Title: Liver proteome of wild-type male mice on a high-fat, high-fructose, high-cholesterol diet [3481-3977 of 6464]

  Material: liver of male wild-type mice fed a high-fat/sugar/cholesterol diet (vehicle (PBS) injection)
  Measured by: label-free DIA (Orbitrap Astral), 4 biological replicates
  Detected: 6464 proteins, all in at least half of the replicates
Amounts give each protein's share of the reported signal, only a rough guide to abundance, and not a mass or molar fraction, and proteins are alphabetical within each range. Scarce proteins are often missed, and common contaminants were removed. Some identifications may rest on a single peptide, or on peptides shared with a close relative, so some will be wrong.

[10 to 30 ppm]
Abhd4; Acss3; Agk; Ago1; Aif1; Akap13; Aqp8; Ascc1; Aspa; Bag1; Bcas2; Bcl2l1; Bloc1s2.
Cars2; Cd302; Cebpa; Chid1; Chka; Chkb; Cnot3; Cog5; Cpsf7; Dctn4; Derl2; Dhx29; Dmd.
Dock2; Dut; Eif2b1; Eloa; Epm2aip1; Exoc8; Fam3c; Fbln1; Fgf1; Fhip2a; Fyb1; Gmpr2; Golga7.
Gpc4; Gstm4; Hccs; Hectd3; Hip1r; Hnf4a; Hspa1l; Idi1; Ifi204; Igkv12-44; Inpp5k; Iws1; Kras.
Lamb2; Larp1b; Lifr; Luc7l; Luc7l3; Lyve1; Map2k3; Masp2; Mettl27; Mfn1; Mfn2; Mmab; Mob4.
Mrpl30; Mrpl54; Mt1; Myh14; Naa35; Nat8f5; Ndrg3; Neu1; Nudt9; Nup133; Optn; P01631 (Ig kappa chain V-II region 26-10); Parl.
Pawr; Pex11g; Pf4; Plcg1; Polr2d; Ppfibp1; Ptprf; Q9D9H8 (Mitochondrial protein C2orf69 homolog); Rab43; Ranbp3; Rbm10; Rbm22; Rfc2.
Rfk; Rras2; Saysd1; Scyl2; Slc16a7; Slc35a3; Smpdl3a; Spg7; Srsf10; Strn3; Sumf1; Syne2; Tcea3.
Tcof1; Thyn1; Timmdc1; Tmem123; Tmprss6; Tnc; Tns3; Trabd; Trappc13; Trappc5; Trappc8; Trmt5; Ttc1.
Ubp1; Wdr81; Wnk1; Zbtb20; Zc3h11a; Zfand1.

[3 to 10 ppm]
Aamdc; Aamp; Aars2; Abca7; Abhd10; Abhd5; Ablim1; Actr10; Adam10; Afg2a; Ahsa2; Ak1; Alg2; Alkbh3; Alkbh5; Arfgap3; Arfgef1; Arglu1; Arhgap6; Arhgef7; Arih2; Arl1; Arvcf.
Asah2; Atg5; Atp6v0c; Bad; Bak1; Bcat2; Bco2; Bin2; Bud31; C1qc; C1rl; C7; Cant1; Cbx5; Ccdc134; Ccdc6; Cd44; Cd99l2; Cdc123; Cdc37l1; Cdh5; Cdk11b; Cdk2ap1/Cdk2ap2.
Cdk5; Cds2; Cebpb; Cert1; Cgnl1; Chchd7; Chm; Chtop; Clec4g; Cmc4; Cmtm4; Cnrip1; Coch; Cog4; Col4a1; Commd8; Commd9; Cpsf1; Cpsf3; Creb1; Cryzl1; Cstf1; Ctbp2.
Cyp2c68; Cyp4b1; Dars2; Dennd4c; Derpc; Dguok; Dhrs7l; Dhx30; Dhx36; Diaph2; Dnajb2; Dnajc2; Dnph1; Dop1b; Dpp9; Dtd2; Dtnbp1; Dus3l; Eipr1; Elmo3; Elmod2; Elp1; Elp3.
Eml4; Entpd1; Eny2; Epb41l3; Erbin; Erlec1; Exoc4; Exosc5; Exosc8; F13a1; Fcsk; Fen1; Fmc1; Fn3k; Fpgs; Fyttd1; Gbp7; Gde1; Gga2; Gla; Glmn; Gls; Gm5414.
Golga3; Gorasp1; Gpaa1; Gucy2f; Guf1; H2bc26/H2bu2; Heatr3; Herpud1; Hexim1; Hfe; Hltf; Hook1; Ifi30; Ifit2; Igkv14-111; Igkv4-91; Igkv9-124; Ikbkg; Il6st; Ilkap; Inf2; Inpp1; Ireb2.
Irf2bp2; Itfg1; Itpr2; Ivns1abp; Jagn1; Jtb; Kank1; Kdsr; Khdc4; Khdrbs3; Kif21a; Klhl25; Kmt2b; Krt7; Ktn1; Lemd2; Limd1; Lims2; Lsm14a; Lsm2; Ltf; Lyrm7; Manba.
Map7d1; Mb; Mboat7; Mcur1; Mfap1a/Mfap1b; Mgat2; Mlx; Mon2; Mpdz; Mrpl2; Mrps11; Mrps18c; Mrps24; Msi2; Msr1; Mtm1; Mxra7; Myh6; Myo1d; Naa25; Nadk; Nadsyn1; Nat10.
Ncoa5; Ndst1; Ndufaf7; Necap2; Nek9; Nelfe; Nid1; Nipsnap2; Nisch; Nmnat1; Nmt2; Npl; Nrbf2; Nt5e; Nufip2; Nup160; Nxt2/Nxt1; Oma1; Orm1; Os9; Otulin; Oxct1; P04945 (Ig kappa chain V-VI region NQ2-6.1).
Paf1; Pafah1b3; Pank1; Parp4; Pbdc1; Pde2a; Pdp2; Pds5a; Pdzd11; Pes1; Pgap1; Phactr4; Phldb2; Pi4k2a; Pid1; Pip4k2a; Plcb3; Pld4; Plekha6; Plekha7; Plekhf1; Plekho2; Pltp.
Pnkd; Polr2a; Ppp2r1b; Prmt5; Proz; Prpf31; Prpf38b; Prss40; Psmd10; Psph; Ptgr1; Ptpn1; Ptpn23; Ptprk; Q91Z58 (Uncharacterized protein C6orf132 homolog); Qrsl1; Qsox1; Rab11fip1; Rab3gap1; Rab3gap2; Rabep2; Raf1; Ranbp10.
Raph1; Rars2; Rbm15; Rbm26; Rcn1; Rcn2; Reep5; Rela; Reps1; Reps2; Rhobtb2/Rhobtb1; Rilp; Rmnd1; Rnf123; Rnf126; Rnf14; Rock2; Rpl37; Rwdd4; S100a16; Saa4; Sc5d; Sdc4.
Sdcbp; Sdf4; Sdhaf4; Sdr39u1; Sdr42e1; Selenos; Selenot; Septin10; Serinc1; Serpina10; Sgk2; Siae; Sigirr; Sil1; Skic2; Skic3; Slain2; Slc12a2; Slc16a10; Slc1a2; Slc22a7; Slc30a9; Slc4a4.
Slc7a6os; Smad2; Smad3; Smarcb1; Smarcd2; Smim26; Spns1; Sppl2a; Srxn1; Strn; Strn4; Stx18; Sun2; Supt5h; Swap70; Swi5; Tap1; Tbc1d22a; Tbc1d24; Tbc1d9b; Tbcc; Tbcd; Tex2.
Tfrc; Tgfbi; Thy1; Timm10b; Timm29; Tmed1; Tmem38b; Tmem9; Trafd1; Trappc1; Trappc11; Trappc12; Triap1; Trim56; Trip11; Trip4; Trmu; Tsc2; Tsc22d4; Ttyh2; Tusc2; Txlng; U2af1l4.
Ubap1; Ubap2; Ube2j1; Usp7; Vamp2; Vamp7; Vcam1; Vps13d; Vps16; Vps18; Vps4a; Vti1a; Wapl; Washc4; Wdfy1; Wdr13; Wdr45b; Wdr48; Wdtc1; Wipf1; Xpot; Xrcc1; Ybx3.
Yipf3; Ythdf2; Yy1; Zmym4; Zranb2; Zw10.